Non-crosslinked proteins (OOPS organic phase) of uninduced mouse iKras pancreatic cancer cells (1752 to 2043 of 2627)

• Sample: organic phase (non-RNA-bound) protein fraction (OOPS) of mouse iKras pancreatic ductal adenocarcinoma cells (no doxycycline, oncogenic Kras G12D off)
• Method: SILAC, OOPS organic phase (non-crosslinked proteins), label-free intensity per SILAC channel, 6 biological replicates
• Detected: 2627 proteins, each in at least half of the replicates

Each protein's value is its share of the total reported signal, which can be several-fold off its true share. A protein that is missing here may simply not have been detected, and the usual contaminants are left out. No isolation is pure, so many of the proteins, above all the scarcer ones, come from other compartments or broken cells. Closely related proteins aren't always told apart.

Rank,Gene name,Name,Amount (ppm),Found in
1752,Crot,Peroxisomal carnitine O-octanoyltransferase,22,5/6
1753,Mrpl50,Large ribosomal subunit protein mL50,22,3/6
1754,Znf512,Zinc finger protein 512,22,4/6
1755,Prorsd1,Prolyl-tRNA synthetase associated domain-containing protein 1,21,4/6
1756,Cux1,Homeobox protein cut-like 1,21,5/6
1757,Bcl7c,B-cell CLL/lymphoma 7 protein family member C,21,5/6
1758,Wdr77,Methylosome protein WDR77,21,3/6
1759,Sec23ip,SEC23-interacting protein,21,3/6
1760,Trir,Telomerase RNA component interacting RNase,21,6/6
1761,Mrfap1,MORF4 family-associated protein 1,21,3/6
1762,Epb41l1,Band 4.1-like protein 1,21,4/6
1763,Timm50,Mitochondrial import inner membrane translocase subunit TIM50,21,3/6
1764,Dnmt1,DNA (cytosine-5)-methyltransferase 1,21,3/6
1765,Klc4,Kinesin light chain 4,21,6/6
1766,Bcl9l,B-cell CLL/lymphoma 9-like protein,21,4/6
1767,Cep170b,Centrosomal protein of 170 kDa protein B,21,5/6
1768,Lsr,Lipolysis-stimulated lipoprotein receptor,21,4/6
1769,Tmx1,Thioredoxin-related transmembrane protein 1,21,5/6
1770,Spty2d1,Protein SPT2 homolog,21,3/6
1771,Pnpo,Pyridoxine-5'-phosphate oxidase,21,6/6
1772,Sf3a2,Splicing factor 3A subunit 2,21,5/6
1773,Mnat1,CDK-activating kinase assembly factor MAT1,21,6/6
1774,Eif3h,Eukaryotic translation initiation factor 3 subunit H,21,5/6
1775,Zdhhc5,Palmitoyltransferase ZDHHC5,20,4/6
1776,Uchl3/Uchl4,Ubiquitin carboxyl-terminal hydrolase isozyme L3,20,4/6
1777,Mrps30,Large ribosomal subunit protein mL65,20,4/6
1778,Tmem256,Transmembrane protein 256,20,3/6
1779,Aldh7a1,Alpha-aminoadipic semialdehyde dehydrogenase,20,5/6
1780,Pds5b,Sister chromatid cohesion protein PDS5 homolog B,20,5/6
1781,Apeh,Acylamino-acid-releasing enzyme,20,6/6
1782,Reep5,Receptor expression-enhancing protein,20,5/6
1783,Dis3,Exosome complex exonuclease RRP44,20,3/6
1784,Fmnl1,Formin-like protein 1,20,4/6
1785,Mrpl39,Large ribosomal subunit protein mL39,20,6/6
1786,Srsf9,Serine/arginine-rich splicing factor 9,20,5/6
1787,Fkbp2,Peptidyl-prolyl cis-trans isomerase FKBP2,20,5/6
1788,Golim4,Golgi integral membrane protein 4,20,5/6
1789,Snx1,Sorting nexin-1,20,4/6
1790,Il1rn,Interleukin-1 receptor antagonist protein,20,3/6
1791,Spns1,Protein spinster homolog 1,20,4/6
1792,Rps6ka3,Ribosomal protein S6 kinase alpha-3,20,4/6
1793,Acp6,Lysophosphatidic acid phosphatase type 6,20,3/6
1794,Btaf1,B-TFIID TATA-box binding protein associated factor 1,20,6/6
1795,Pak1,Serine/threonine-protein kinase PAK 1,20,4/6
1796,Znf622,Cytoplasmic 60S subunit biogenesis factor ZNF622,20,6/6
1797,P4ha1,Prolyl 4-hydroxylase subunit alpha-1,20,5/6
1798,Gcsh,"Glycine cleavage system H protein, mitochondrial",19,5/6
1799,Cep43,Centrosomal protein 43,19,4/6
1800,Cpsf6,Cleavage and polyadenylation specificity factor subunit 6,19,5/6
1801,Dnajc11,DnaJ homolog subfamily C member 11,19,4/6
1802,Arid1b,AT-rich interactive domain-containing protein 1B,19,3/6
1803,Mark2,Serine/threonine-protein kinase MARK2,19,5/6
1804,Mea1,Male-enhanced antigen 1,19,3/6
1805,Sec16a,Protein transport protein Sec16A,19,4/6
1806,Top1,DNA topoisomerase 1,19,5/6
1807,Hexb,Beta-hexosaminidase subunit beta,19,5/6
1808,Rbm7,RNA-binding protein 7,19,4/6
1809,Bloc1s3,Biogenesis of lysosome-related organelles complex 1 subunit 3,19,3/6
1810,Eps15l1,Epidermal growth factor receptor substrate 15-like 1,19,5/6
1811,Ppie,Peptidyl-prolyl cis-trans isomerase E,19,4/6
1812,Ccdc137,Coiled-coil domain-containing protein 137,19,3/6
1813,Gtpbp4,GTP-binding protein 4,19,5/6
1814,Hmgn1,Non-histone chromosomal protein HMG-14,19,6/6
1815,Gga1,ADP-ribosylation factor-binding protein GGA1,19,5/6
1816,Txndc9,Thioredoxin domain-containing protein 9,19,6/6
1817,Hddc2,5'-deoxynucleotidase HDDC2,19,4/6
1818,Txlna,Alpha-taxilin,19,4/6
1819,Dctpp1,dCTP pyrophosphatase 1,19,4/6
1820,Tfe3,Transcription factor E3,19,3/6
1821,Hnrnph2,Heterogeneous nuclear ribonucleoprotein H2,19,3/6
1822,Grhpr,Glyoxylate reductase/hydroxypyruvate reductase,19,5/6
1823,Cdc42ep4,Cdc42 effector protein 4,19,3/6
1824,Nop58,Nucleolar protein 58,19,4/6
1825,Mbd3,Methyl-CpG-binding domain protein 3,19,6/6
1826,Ptpn12,Tyrosine-protein phosphatase non-receptor type 12,19,5/6
1827,Pnpla6,Patatin-like phospholipase domain-containing protein 6,19,5/6
1828,Ppil2,RING-type E3 ubiquitin-protein ligase PPIL2,19,5/6
1829,Pnn,Pinin,19,3/6
1830,Lsm4,U6 snRNA-associated Sm-like protein LSm4,19,6/6
1831,Gtf2i,General transcription factor II-I,19,4/6
1832,Nvl,Nuclear valosin-containing protein-like,19,5/6
1833,Tjap1,Tight junction-associated protein 1,18,5/6
1834,Hmg20a,High mobility group protein 20A,18,4/6
1835,Neu1,Sialidase-1,18,5/6
1836,Ctbp1,C-terminal-binding protein 1,18,4/6
1837,Irs1,Insulin receptor substrate 1,18,5/6
1838,Memo1,Protein MEMO1,18,3/6
1839,Gosr1,Golgi SNAP receptor complex member 1,18,5/6
1840,Golm1,Golgi membrane protein 1,18,3/6
1841,Exosc3,Exosome complex component RRP40,18,4/6
1842,Nup214,Nuclear pore complex protein Nup214,18,5/6
1843,Dst,Dystonin,18,5/6
1844,2410004B18Rik,UPF0690 protein C1orf52 homolog,18,4/6
1845,Limd1,LIM domain-containing protein 1,18,4/6
1846,U2surp,U2 snRNP-associated SURP motif-containing protein,18,6/6
1847,Bcl10,B-cell lymphoma/leukemia 10,18,4/6
1848,Dhrs4,Dehydrogenase/reductase SDR family member 4,18,4/6
1849,Add2,Beta-adducin,18,4/6
1850,Snap47,Synaptosomal-associated protein 47,18,5/6
1851,Rrp1b,Ribosomal RNA processing protein 1 homolog B,18,5/6
1852,Ylpm1,YLP motif-containing protein 1,18,6/6
1853,Glyr1,Cytokine-like nuclear factor N-PAC,18,5/6
1854,Dhx38,Pre-mRNA-splicing factor ATP-dependent RNA helicase PRP16,18,4/6
1855,Rhot1,Mitochondrial Rho GTPase 1,18,5/6
1856,Nutf2,Nuclear transport factor 2,18,3/6
1857,Dnajb1,DnaJ homolog subfamily B member 1,18,6/6
1858,Otud7b,OTU domain-containing protein 7B,18,3/6
1859,Dctn4,Dynactin subunit 4,18,5/6
1860,Rpp25l,Ribonuclease P protein subunit p25-like protein,18,6/6
1861,Cisd3,"CDGSH iron-sulfur domain-containing protein 3, mitochondrial",18,4/6
1862,Mrpl46,Large ribosomal subunit protein mL46,18,6/6
1863,Ank3,Ankyrin-3,18,4/6
1864,Rbm15b,Putative RNA-binding protein 15B,18,4/6
1865,Mrpl48,Large ribosomal subunit protein mL48,18,3/6
1866,Ythdf2,YTH domain-containing family protein 2,18,3/6
1867,Zfp36l2,mRNA decay activator protein ZFP36L2,18,6/6
1868,Nob1,RNA-binding protein NOB1,18,5/6
1869,Rabac1,Prenylated Rab acceptor protein 1,18,4/6
1870,Mff,Mitochondrial fission factor,18,4/6
1871,Tom1,Target of Myb1 membrane trafficking protein,18,4/6
1872,Dapk3,Death-associated protein kinase 3,18,3/6
1873,Commd6,COMM domain-containing protein 6,18,3/6
1874,Mrpl45,Large ribosomal subunit protein mL45,18,6/6
1875,Ecpas,Proteasome adapter and scaffold protein ECM29,18,3/6
1876,Eea1,Early endosome antigen 1,17,6/6
1877,Gipc1,PDZ domain-containing protein GIPC1,17,4/6
1878,Cpped1,Serine/threonine-protein phosphatase CPPED1,17,3/6
1879,Rida,2-iminobutanoate/2-iminopropanoate deaminase,17,4/6
1880,Sgpl1,Sphingosine-1-phosphate lyase 1,17,5/6
1881,Patl1,Protein PAT1 homolog 1,17,6/6
1882,Snx27,Sorting nexin-27,17,3/6
1883,Stxbp1,Syntaxin-binding protein 1,17,4/6
1884,Phf3,PHD finger protein 3,17,6/6
1885,Cdk6,Cyclin-dependent kinase 6,17,6/6
1886,Psme4,Proteasome activator complex subunit 4,17,5/6
1887,Commd3,COMM domain-containing protein 3,17,5/6
1888,Prrc2b,Protein PRRC2B,17,5/6
1889,Stag2,Cohesin subunit SA-2,17,6/6
1890,Mrps18b,Small ribosomal subunit protein mS40,17,6/6
1891,D2hgdh,"D-2-hydroxyglutarate dehydrogenase, mitochondrial",17,6/6
1892,Cstf2t,Cleavage stimulation factor subunit 2 tau variant,17,6/6
1893,Skt,Sickle tail protein,17,5/6
1894,Fgd3,"FYVE, RhoGEF and PH domain-containing protein 3",17,6/6
1895,Mphosph6,M-phase phosphoprotein 6,17,3/6
1896,Trip11,Thyroid hormone receptor interactor 11,17,4/6
1897,Psmb7,Proteasome subunit beta type-7,17,3/6
1898,Ddx24,ATP-dependent RNA helicase DDX24,17,5/6
1899,Timm44,Mitochondrial import inner membrane translocase subunit TIM44,17,4/6
1900,Cd2bp2,CD2 antigen cytoplasmic tail-binding protein 2,17,5/6
1901,Psme3,Proteasome activator complex subunit 3,17,6/6
1902,Rad21,Double-strand-break repair protein rad21 homolog,17,5/6
1903,Rnf25,E3 ubiquitin-protein ligase RNF25,17,3/6
1904,Ppp3r1,Calcineurin subunit B type 1,17,4/6
1905,Timm10b,Mitochondrial import inner membrane translocase subunit Tim10 B,17,5/6
1906,Nipsnap2,Protein NipSnap homolog 2,17,5/6
1907,Coa3,"Cytochrome c oxidase assembly factor 3 homolog, mitochondrial",16,4/6
1908,Ptbp3,Polypyrimidine tract-binding protein 3,16,6/6
1909,Wipf1,WAS/WASL-interacting protein family member 1,16,4/6
1910,Rap1gds1,Rap1 GTPase-GDP dissociation stimulator 1,16,5/6
1911,Derpc,Decreased expression in renal and prostate cancer protein,16,5/6
1912,Get4,Golgi to ER traffic protein 4 homolog,16,5/6
1913,Igf2,Insulin-like growth factor 2,16,3/6
1914,Ift20,Intraflagellar transport protein 20 homolog,16,6/6
1915,Aspscr1,Tether containing UBX domain for GLUT4,16,5/6
1916,Golga3,Golgin subfamily A member 3,16,6/6
1917,Pdcd2,Programmed cell death protein 2,16,5/6
1918,Wdr70,WD repeat-containing protein 70,16,4/6
1919,Emg1,Ribosomal RNA small subunit methyltransferase NEP1,16,4/6
1920,Znf326,DBIRD complex subunit ZNF326,16,6/6
1921,Hmox2,Heme oxygenase 2,16,5/6
1922,Hmgn5,High mobility group nucleosome-binding domain-containing protein 5,16,3/6
1923,Ckap5,Cytoskeleton-associated protein 5,16,6/6
1924,Anp32a,Acidic leucine-rich nuclear phosphoprotein 32 family member A,16,3/6
1925,Casp6,Caspase-6,16,3/6
1926,Polr2i,DNA-directed RNA polymerase II subunit RPB9,16,4/6
1927,Rwdd1,RWD domain-containing protein 1,16,6/6
1928,Akr1c13,Aldo-keto reductase family 1 member C13,16,4/6
1929,Dnajb11,DnaJ homolog subfamily B member 11,16,3/6
1930,Cdc26,Anaphase-promoting complex subunit CDC26,16,5/6
1931,Mrpl23,Large ribosomal subunit protein uL23m,16,5/6
1932,Hip1r,Huntingtin-interacting protein 1-related protein,16,6/6
1933,Kpna1,Importin subunit alpha-5,16,3/6
1934,Baz1b,Tyrosine-protein kinase BAZ1B,16,5/6
1935,Nop16,Nucleolar protein 16,16,5/6
1936,Smarca4,SWI/SNF-related matrix-associated actin-dependent regulator of chromatin subfamily A member 4,16,5/6
1937,Eci2,Enoyl-CoA delta isomerase 2,16,6/6
1938,Hddc3,"Guanosine-3',5'-bis(diphosphate) 3'-pyrophosphohydrolase MESH1",16,4/6
1939,Mrpl28,Large ribosomal subunit protein bL28m,16,3/6
1940,Kif4,Chromosome-associated kinesin KIF4,16,3/6
1941,Cpsf7,Cleavage and polyadenylation specificity factor subunit 7,16,5/6
1942,Vps18,Vacuolar protein sorting-associated protein 18 homolog,16,4/6
1943,Ndufs5,NADH dehydrogenase [ubiquinone] iron-sulfur protein 5,16,3/6
1944,Wbp2,WW domain-binding protein 2,15,4/6
1945,Eif5b,Eukaryotic translation initiation factor 5B,15,3/6
1946,Phf6,PHD finger protein 6,15,3/6
1947,Commd9,COMM domain-containing protein 9,15,5/6
1948,Mob1a,MOB kinase activator 1A,15,5/6
1949,Apip,Methylthioribulose-1-phosphate dehydratase,15,3/6
1950,Clns1a,Methylosome subunit pICln,15,5/6
1951,Osbp,Oxysterol-binding protein 1,15,6/6
1952,Rab5b,Ras-related protein Rab-5B,15,4/6
1953,Commd2,COMM domain-containing protein 2,15,5/6
1954,Nop53,Ribosome biogenesis protein NOP53,15,4/6
1955,Ppp4r2,Serine/threonine-protein phosphatase 4 regulatory subunit 2,15,6/6
1956,Gpx1,Glutathione peroxidase 1,15,4/6
1957,Bod1l,Biorientation of chromosomes in cell division protein 1-like 1,15,3/6
1958,Dhx30,ATP-dependent RNA helicase DHX30,15,4/6
1959,D030056L22Rik,Uncharacterized protein C9orf40 homolog,15,3/6
1960,Carm1,Histone-arginine methyltransferase CARM1,15,4/6
1961,Arhgef7,Rho guanine nucleotide exchange factor 7,15,4/6
1962,Suz12,Polycomb protein Suz12,15,6/6
1963,Ifi35,Interferon-induced 35 kDa protein homolog,15,6/6
1964,Echdc2,"Enoyl-CoA hydratase domain-containing protein 2, mitochondrial",15,6/6
1965,Gatc,"Glutamyl-tRNA(Gln) amidotransferase subunit C, mitochondrial",15,3/6
1966,Pgam5,"Serine/threonine-protein phosphatase PGAM5, mitochondrial",15,4/6
1967,Rbm34,RNA-binding protein 34,15,4/6
1968,Polr1g,DNA-directed RNA polymerase I subunit RPA34,15,4/6
1969,Stam2,Signal transducing adapter molecule 2,15,3/6
1970,Hnrnpll,Heterogeneous nuclear ribonucleoprotein L-like,15,4/6
1971,Kpna4,Importin subunit alpha-3,15,5/6
1972,Mphosph8,M-phase phosphoprotein 8,15,5/6
1973,Fam98b,Protein FAM98B,15,4/6
1974,Naxd,ATP-dependent (S)-NAD(P)H-hydrate dehydratase,15,6/6
1975,Tns3,Tensin-3,15,5/6
1976,Tbc1d1,TBC1 domain family member 1,15,3/6
1977,Rela,Transcription factor p65,15,5/6
1978,Magi3,"Membrane-associated guanylate kinase, WW and PDZ domain-containing protein 3",15,3/6
1979,Gpkow,G-patch domain and KOW motifs-containing protein,15,4/6
1980,Brd2,Bromodomain-containing protein 2,15,3/6
1981,Pkn2,Serine/threonine-protein kinase N2,14,5/6
1982,Chmp7,Charged multivesicular body protein 7,14,6/6
1983,Emc1,ER membrane protein complex subunit 1,14,4/6
1984,Rprd1a,Regulation of nuclear pre-mRNA domain-containing protein 1A,14,3/6
1985,Rbm28,RNA-binding protein 28,14,6/6
1986,Akap12,A-kinase anchor protein 12,14,5/6
1987,Ptpn2,Tyrosine-protein phosphatase non-receptor type 2,14,3/6
1988,Mcc,Mutated in colorectal cancers,14,4/6
1989,Cdk4,Cyclin-dependent kinase 4,14,6/6
1990,Erbin,Erbin,14,5/6
1991,Vcpip1,Deubiquitinating protein VCPIP1,14,6/6
1992,Larp4b,La-related protein 4B,14,4/6
1993,Smarcd2,SWI/SNF-related matrix-associated actin-dependent regulator of chromatin subfamily D member 2,14,5/6
1994,Rin1,Ras and Rab interactor 1,14,6/6
1995,Aldh4a1,"Delta-1-pyrroline-5-carboxylate dehydrogenase, mitochondrial",14,3/6
1996,Nup88,Nuclear pore complex protein Nup88,14,6/6
1997,Gid8,Glucose-induced degradation protein 8 homolog,14,5/6
1998,Tsr1,Pre-rRNA-processing protein TSR1 homolog,14,3/6
1999,Ints3,Integrator complex subunit 3,14,4/6
2000,Pcyt1a,Choline-phosphate cytidylyltransferase A,14,4/6
2001,Cul4b,Cullin-4B,14,3/6
2002,Adprh,ADP-ribosylhydrolase ARH1,14,4/6
2003,Cks1b,Cyclin-dependent kinases regulatory subunit 1,14,4/6
2004,Smarcb1,SWI/SNF-related matrix-associated actin-dependent regulator of chromatin subfamily B member 1,14,3/6
2005,Ubl4a,Ubiquitin-like protein 4A,14,3/6
2006,Bzw2,eIF5-mimic protein 1,14,4/6
2007,Kif1a/Kif1b,Kinesin-like protein KIF1A,14,5/6
2008,Inf2,Inverted formin-2,14,3/6
2009,Oplah,5-oxoprolinase,14,4/6
2010,Heatr5a,HEAT repeat-containing protein 5A,14,5/6
2011,Prp4k,Serine/threonine-protein kinase PRP4 homolog,14,4/6
2012,Scrn2,Secernin-2,14,4/6
2013,Top3b,DNA topoisomerase 3-beta-1,14,4/6
2014,Msh6,DNA mismatch repair protein Msh6,13,3/6
2015,Mrpl57,Large ribosomal subunit protein mL63,13,4/6
2016,Eml1,Echinoderm microtubule-associated protein-like 1,13,5/6
2017,Asph,Aspartyl/asparaginyl beta-hydroxylase,13,5/6
2018,Shc1,SHC-transforming protein 1,13,6/6
2019,Ciz1,CDKN1A interacting zinc finger protein 1,13,4/6
2020,Grwd1,Glutamate-rich WD repeat-containing protein 1,13,4/6
2021,Mrtfa,Myocardin-related transcription factor A,13,5/6
2022,Mia3,Transport and Golgi organization protein 1 homolog,13,5/6
2023,Nosip,Nitric oxide synthase-interacting protein,13,5/6
2024,Rbbp7,Histone-binding protein RBBP7,13,5/6
2025,Fastkd5,"FAST kinase domain-containing protein 5, mitochondrial",13,4/6
2026,Emc4,ER membrane protein complex subunit 4,13,3/6
2027,Endod1,Endonuclease domain-containing 1 protein,13,4/6
2028,Fam32a,Protein FAM32A,13,3/6
2029,Nup85,Nuclear pore complex protein Nup85,13,3/6
2030,Irgq,Immunity-related GTPase family Q protein,13,6/6
2031,Ptgr3,Prostaglandin reductase-3,13,6/6
2032,Nup98,Nuclear pore complex protein Nup98-Nup96,13,3/6
2033,Ptbp2,Polypyrimidine tract-binding protein 2,13,5/6
2034,Drap1,Dr1-associated corepressor,13,6/6
2035,Rrm2,Ribonucleoside-diphosphate reductase subunit M2,13,5/6
2036,H2bu2/H2bc26,H2B.U histone 2,13,3/6
2037,Ap2a1,AP-2 complex subunit alpha-1,13,3/6
2038,Smu1,WD40 repeat-containing protein SMU1,13,6/6
2039,Abraxas2,BRISC complex subunit Abraxas 2,13,4/6
2040,Pir,Pirin,13,5/6
2041,Chlsn,Cholesin,13,4/6
2042,Rnaseh2a,Ribonuclease H2 subunit A,13,3/6
2043,Adnp,Activity-dependent neuroprotector homeobox protein,13,4/6